Mus musculus Zcchc7, Zinc finger CCHC domain-containing protein 7

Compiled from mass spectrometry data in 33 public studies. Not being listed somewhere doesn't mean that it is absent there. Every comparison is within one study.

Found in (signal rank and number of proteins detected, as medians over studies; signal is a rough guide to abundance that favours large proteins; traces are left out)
  activated CD4+ T cells [#1800 of 4600 (2 studies, 1600 to 1900)]
  immortalized bone marrow-derived macrophages [#2000 of 4900 (1 study)]
  naive CD4+ T cells [#2100 of 4200 (2 studies, 1800 to 2300)]
  Th2 cells [#3300 of 7200 (1 study)]
  induced regulatory T cells [#2500 of 3800 (1 study)]
  B cells [#4000 of 7500 (1 study)]
  bone marrow-derived macrophages [#4400 of 7800 (1 study)]
  T cells [#4400 of 7400 (1 study)]
  CD8+ T cells [#4500 of 7500 (2 studies, 4000 to 4900)]
  embryonic stem cells [#4400 of 7200 (3 studies, 3400 to 4600)]
  E0771 cells [#4100 of 6000 (1 study)]
  Th17 cells [#4100 of 6000 (1 study)]
  CD4+ T cells [#4600 of 7100 (3 studies, 4300 to 5000)]
  IMG microglial cells [#4900 of 7800 (2 studies, 4800 to 4900)]
  lymph node T cells [#4700 of 7000 (1 study)]
  anterior presomitic mesoderm [#5200 of 7800 (1 study)]
  somites [#5200 of 7800 (1 study)]
  posterior presomitic mesoderm [#5200 of 7800 (1 study)]
  blood progenitor cells [#5600 of 8300 (1 study)]

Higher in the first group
  B cells purified from lymph nodes of adult C57BL/6 mice | anti-CD40 (40 h) vs naive | 1.5x (n=3)
  B cells purified from lymph nodes of adult C57BL/6 mice | anti-CD40 + IL-4 (40 h) vs naive | 2.5x (n=3)
  B cells purified from lymph nodes of adult C57BL/6 mice | anti-IgM (40 h) vs naive | 2.3x (n=3)
  B cells purified from lymph nodes of adult C57BL/6 mice | anti-IgM + anti-CD40 (40 h) vs naive | 1.9x (n=3); this study has 2 more such comparisons
  EpCAM+ colonic epithelial cells sorted from distal colon of C57BL/6 mice | wild-type C. rodentium-attached cells (6 dpi) vs uninfected | 1.6x (n=3)
  EpCAM+ colonic epithelial cells sorted from distal colon of C57BL/6 mice | CRM12 C. rodentium-attached cells (6 dpi) vs uninfected | 1.7x (n=3)
  mouse embryonic fibroblasts and early iPSC colonies during reprogramming with Yamanaka factors | CYLD-deficient vs wild-type, day 4 of reprogramming | 1.8x (n=3)
  mouse embryonic fibroblasts and early iPSC colonies during reprogramming with Yamanaka factors | day 3 vs day 0 of reprogramming, wild-type | 1.8x (n=3)
  mouse embryonic stem cells (E14TG2a) differentiated towards epiblast-like cells | 48 h of epiblast-like cell induction vs untreated | 1.9x (n=4)
  intestinal epithelial cells isolated from the colon of mice | wild-type Citrobacter rodentium infection vs uninfected | 1.6x (n=2)

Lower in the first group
  cytoplasmic fraction of bone marrow cells from INR leukemic mice co-cultured with bone marrow endothelial cells | Compound 27 Elovl1 inhibitor (5 days) vs vehicle | 1.8x (n=3)
  EpCAM+ colonic epithelial cells sorted from distal colon of C57BL/6 mice | C. rodentium-attached vs non-attached cells, wild-type infection at 6 dpi | 1.5x (n=3)
  chromatin purified by SPACE from 46C mouse embryonic stem cells | 2i + LIF medium vs serum + LIF medium | 2.4x (n=2)
  mini-gut organoids grown from mouse Lgr5+ intestinal stem cells in Matrigel | differentiated enterocyte-like state (Wnt inhibition with IWP-2) vs crypt-like state (Wnt stimulation with CHIR99021) | quantified only in crypt-like (n=3)
  mini-gut organoids grown in Matrigel from mouse Lgr5+ intestinal stem cells | differentiated (Wnt inhibition, IWP-2) vs crypt-like (Wnt stimulation, CHIR99021) | quantified only in Crypt-like (n=3)
  liver of mice | CDAHFD vs regular chow | 2.2x (n=6)

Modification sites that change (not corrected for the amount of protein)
  S117 phosphorylation (B1AX39): mouse Ba/F3 pro-B cells expressing JAK2 | JAK2 V617F vs wild-type JAK2, both untreated | 2x higher (n=4)
  S117 phosphorylation (B1AX39): mouse Ba/F3 pro-B cells expressing JAK2 | ruxolitinib and EPO vs EPO alone, wild-type JAK2 | 1.6x higher (n=4)